Title: Serine/arginine-rich splicing factor 9 (Srsf9) in Mus musculus (entries 1 to 172 of 345)

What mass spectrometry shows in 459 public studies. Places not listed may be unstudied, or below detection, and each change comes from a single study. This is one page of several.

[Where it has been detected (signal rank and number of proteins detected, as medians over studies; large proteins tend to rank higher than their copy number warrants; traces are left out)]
orthotopic ovarian tumor [#61 of 930 (1 study)]
cortical GFP-negative cells [#380 of 3900 (2 studies, 300 to 460)]
microglia [#540 of 6000 (9 studies, middle half 340 to 1200)]
hepatoma cells [#690 of 8600 (1 study)]
bone marrow inflammatory monocytes [#640 of 6700 (1 study)]
lung adenocarcinoma cells [#600 of 5500 (1 study)]
spermatocytes [#680 of 7000 (1 study)]
astrocytes [#710 of 6800 (2 studies, 670 to 750)]
inhibitory forebrain neurons [#540 of 3800 (1 study)]
kidney medullary cells [#600 of 4200 (1 study)]
Neuro-2a cells [#800 of 6900 (3 studies, 580 to 1300)]
J774A.1 cells [#770 of 5900 (1 study)]
mini-oocytes [#780 of 6000 (1 study)]
mast cells [#820 of 6600 (1 study)]
MEF cells [#730 of 5100 (1 study)]
cortical cultures [#340 of 1100 (1 study)]
pluripotent stem cells [#870 of 7000 (1 study)]
neocortex [#740 of 5100 (1 study)]
spermatogonia [#810 of 5900 (2 studies, 780 to 840)]
GT1-7 cells [#690 of 4200 (1 study)]
small cell lung cancer cells [#820 of 5700 (1 study)]
BMA3.1A7 cells [#810 of 5500 (1 study)]
RAW264.7 cells [#760 of 4900 (5 studies, 600 to 1500)]
anterior presomitic mesoderm [#1000 of 7500 (1 study)]
mIMCD-3 cells [#840 of 5100 (2 studies, 520 to 1200)]
somites [#1000 of 7500 (1 study)]
posterior presomitic mesoderm [#1000 of 7400 (1 study)]
retinal progenitor cells [#850 of 4700 (1 study)]
pancreatic cancer cells [#1100 of 7100 (1 study)]
morula [#860 of 4300 (2 studies, 840 to 880)]
pancreatic epithelial cells [#980 of 5400 (1 study)]
cardiac outflow tract [#1100 of 6200 (1 study)]
blastocyst [#900 of 4400 (3 studies, 500 to 2200)]
testis [#1100 of 6600 (6 studies, 460 to 1300)]
round spermatids [#1100 of 6100 (2 studies, 990 to 1200)]
Th2 cells [#1300 of 7200 (2 studies, 1100 to 1400)]
dorsal root ganglion macrophages [#650 of 1900 (1 study)]
lymph node T cells [#1300 of 7000 (1 study)]
neuroblastoma tumor [#1400 of 8200 (2 studies, 1100 to 1700)]
pancreatic islets [#1200 of 5900 (5 studies, 900 to 2100)]
cultured microglia [#1300 of 7000 (1 study)]
ovary [#1300 of 6900 (2 studies, 870 to 1800)]
CGR8 cells [#1200 of 6000 (1 study)]
MIN6 cells [#1200 of 5600 (2 studies, 580 to 1800)]
C2C12 cells [#1300 of 6100 (2 studies, 1200 to 1300)]
embryo [#1200 of 5700 (1 study)]
neural progenitor cells [#1100 of 4600 (2 studies, 820 to 1400)]
renal proximal tubule cells [#750 of 2000 (1 study)]
MutuDC cells [#1300 of 6400 (1 study)]
CD8+ T cells [#1400 of 6500 (15 studies, middle half 1200 to 2100)]
Renca cells [#520 of 920 (1 study)]
head [#1300 of 5800 (1 study)]
podocytes [#1300 of 5500 (2 studies, 660 to 2000)]
splenic red pulp macrophages [#1400 of 6400 (1 study)]
fibroblasts [#1400 of 6400 (2 studies, 980 to 1900)]
thymus [#1600 of 7900 (2 studies, 1500 to 1800)]
LLC cells [#1400 of 5500 (1 study)]
marginal zone B cells [#1300 of 4900 (1 study)]
splenic marginal zone B cells [#1300 of 4900 (1 study)]
CD4+ T cells [#1600 of 7100 (7 studies, 1100 to 3000)]
neural stem cells [#1200 of 3600 (4 studies, 860 to 1800)]
lung tumor [#1300 of 4400 (1 study)]
Y1 cells [#1100 of 3400 (1 study)]
pre-B cells [#1100 of 3000 (2 studies, 1000 to 1100)]
muscle stem cells [#1500 of 5900 (2 studies, 1200 to 1800)]
mammary tumor cells [#1000 of 2800 (2 studies, 870 to 1200)]
T cells [#1600 of 6800 (2 studies, 1200 to 2100)]
immortalized bone marrow-derived macrophages [#1300 of 4400 (5 studies, 1000 to 1600)]
embryonic fibroblasts [#1400 of 4800 (26 studies, middle half 1200 to 1800)]
hematopoietic progenitor cells [#1600 of 6600 (1 study)]
immortalized macrophages [#1400 of 4900 (1 study)]
Hepa 1-6 cells [#1600 of 6100 (2 studies, 1200 to 2000)]
glomerulus [#1600 of 6200 (4 studies, 1200 to 2100)]
forebrain [#1800 of 7600 (1 study)]
Pfa1 cells [#1300 of 4100 (1 study)]
Pfa1 embryonic fibroblasts [#920 of 1900 (1 study)]
NIH-3T3 cells [#1500 of 4900 (7 studies, 690 to 2400)]
bEnd.3 cells [#1500 of 5300 (2 studies, 1100 to 2000)]
macrophages [#1600 of 5500 (2 studies, 1200 to 1900)]
oocytes [#1300 of 3900 (3 studies, 680 to 2700)]
spleen B cells [#1600 of 5900 (2 studies, 1600 to 1700)]
bone marrow neutrophils [#1400 of 4000 (3 studies, 1200 to 2400)]
Th17 cells [#1500 of 4600 (2 studies, 1300 to 1600)]
spinal cord neural stem cells [#1600 of 5400 (1 study)]
LSK hematopoietic stem and progenitor cells [#850 of 1500 (1 study)]
IMG microglial cells [#1900 of 7700 (2 studies, 1800 to 2000)]
spleen [#1800 of 7000 (10 studies, middle half 1400 to 2000)]
embryonic stem cells [#1500 of 4900 (24 studies, middle half 1100 to 1700)]
Hoxb8-derived macrophages [#1600 of 5100 (2 studies, 930 to 2200)]
femur [#1800 of 6200 (1 study)]
colon epithelium (Mus musculus with Citrobacter rodentium) [#1800 of 6300 (1 study)]
glomeruli [#2200 of 9700 (1 study)]
Hoxb8 progenitor cells [#1500 of 4800 (1 study)]
B cells [#1700 of 6000 (3 studies, 1500 to 2700)]
gastruloids [#1600 of 5000 (1 study)]
jejunum [#1900 of 6700 (2 studies, 1500 to 2200)]
intestinal crypts [#1500 of 4100 (1 study)]
tail tendon [#1100 of 2300 (1 study)]
primary myoblasts [#1600 of 5000 (2 studies, 1500 to 1800)]
NCU10K cells [#1400 of 3600 (1 study)]
BV-2 cells [#1800 of 6100 (4 studies, 1500 to 2300)]
Hoxb8-FL cells [#1200 of 2600 (1 study)]
activated B cells [#2000 of 7800 (2 studies, 1700 to 2300)]
lung fibroblasts [#1900 of 7100 (1 study)]
cytotoxic T cells [#1900 of 6600 (5 studies, 1500 to 2200)]
lineage-negative bone marrow cells [#1500 of 4000 (1 study)]
bone marrow-derived macrophages [#1900 of 6200 (7 studies, 1000 to 2700)]
B16 cells [#1800 of 5600 (1 study)]
full-grown oocytes [#1600 of 4200 (1 study)]
blood progenitor cells [#2300 of 8300 (1 study)]
pancreatic cancer organoids [#1800 of 5100 (1 study)]
activated splenocytes [#1800 of 5000 (1 study)]
peritoneal exudate cells [#1700 of 4700 (1 study)]
peritoneal macrophages [#2100 of 6800 (1 study)]
bone marrow pro/pre-B cells [#1600 of 4200 (1 study)]
spleen T cells [#1500 of 3300 (1 study)]
Ba/F3 cells [#1800 of 4900 (3 studies, 1600 to 2200)]
alveolar type 2 cells [#1600 of 3700 (1 study)]
muscle satellite cells [#1300 of 2700 (1 study)]
kidney glomerulus [#2400 of 8800 (1 study)]
skin fibroblasts [#1900 of 5400 (1 study)]
liver sinusoidal endothelial cells [#2100 of 6500 (1 study)]
bone marrow [#2300 of 7600 (2 studies, 2100 to 2600)]
C2C12 myotubes [#1700 of 3800 (3 studies, 580 to 1700)]
large intestine [#2300 of 7300 (1 study)]
pelvis [#2100 of 6100 (1 study)]
dorsal root ganglion [#2600 of 8800 (2 studies, 1600 to 3500)]
intestinal organoids [#2000 of 5300 (2 studies, 1900 to 2100)]
LM3 cells [#2100 of 5800 (1 study)]
AML12 cells [#1800 of 4100 (3 studies, 1400 to 1800)]
cerebellum [#2100 of 6000 (5 studies, 860 to 3500)]
forearm bone [#2200 of 6400 (1 study)]
MII oocytes [#2000 of 5200 (2 studies, 1900 to 2200)]
gonadal white adipocytes [#2500 of 7600 (1 study)]
late 1-cell embryo [#2000 of 5200 (2 studies, 1900 to 2200)]
bone marrow monocytes [#1800 of 4100 (1 study)]
ML-1 cells [#2400 of 7000 (1 study)]
cortical neurons [#2200 of 5800 (6 studies, 820 to 2800)]
neural retina [#2300 of 6200 (2 studies, 1600 to 3000)]
preMegE bone marrow progenitors [#1900 of 4200 (1 study)]
intestine [#2600 of 7600 (3 studies, 980 to 3000)]
hepatocytes [#2400 of 6600 (3 studies, 830 to 3400)]
lung [#2400 of 6300 (13 studies, middle half 1700 to 3000)]
preCFU-E bone marrow progenitors [#2000 of 4400 (1 study)]
hippocampal neurons [#2600 of 7300 (2 studies, 2500 to 2800)]
brain endothelial cells [#2200 of 4900 (4 studies, 1800 to 2400)]
spinal cord macrophages [#2800 of 8400 (1 study)]
stomach [#2700 of 7700 (3 studies, 2000 to 3200)]
late 2-cell embryo [#2300 of 5200 (2 studies, 2100 to 2400)]
kidney [#2400 of 5900 (14 studies, middle half 2000 to 3100)]
preosteoclasts [#2300 of 5600 (1 study)]
paw skin [#2600 of 6900 (2 studies, 1800 to 3500)]
cerebral microvessels [#1500 of 2300 (1 study)]
γδT17 cells [#2500 of 6100 (1 study)]
adipose tissue [#2600 of 6500 (1 study)]
forepaw [#1900 of 3500 (1 study)]
epididymal white adipose tissue [#2500 of 6200 (3 studies, 1900 to 3100)]
naive CD4+ T cells [#2000 of 3800 (3 studies, 1900 to 2000)]
reprogrammed hepatocytes [#2000 of 3800 (1 study)]
forebrain excitatory neurons [#2200 of 4700 (1 study)]
blood basophils [#2000 of 3700 (1 study)]
tenocytes [#2600 of 6200 (1 study)]
Paneth cells [#2200 of 4600 (1 study)]
embryo head [#2900 of 7400 (1 study)]
peritoneal mast cells [#2300 of 4700 (1 study)]
intestinal epithelial cells [#2800 of 7300 (1 study)]
AML cells [#2500 of 5600 (1 study)]
heart [#2700 of 6200 (4 studies, 2100 to 4300)]
NSC-34 cells [#2700 of 6300 (1 study)]
mesangial cells [#2000 of 3500 (1 study)]
spinal cord stem cell cultures [#2400 of 4900 (1 study)]
back skin [#2000 of 3600 (1 study)]